Title: Large ribosomal subunit protein uL2 (rpl2) in Methanococcus maripaludis [Q6LX08]

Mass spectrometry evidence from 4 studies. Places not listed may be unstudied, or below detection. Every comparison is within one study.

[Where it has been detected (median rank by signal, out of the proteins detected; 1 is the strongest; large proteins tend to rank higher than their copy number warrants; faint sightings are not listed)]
- cultured cells — rank 110 of 710 (4 studies, 17 to 160)
- cultured cells (Methanococcus maripaludis with Desulfovibrio vulgaris) — rank 350 of 3000 (1 study)

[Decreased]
- syntrophic coculture of Methanococcus maripaludis and Desulfovibrio vulgaris | HR2 coculture sample 1000 vs ancestral coculture | 1.7-fold (n=5)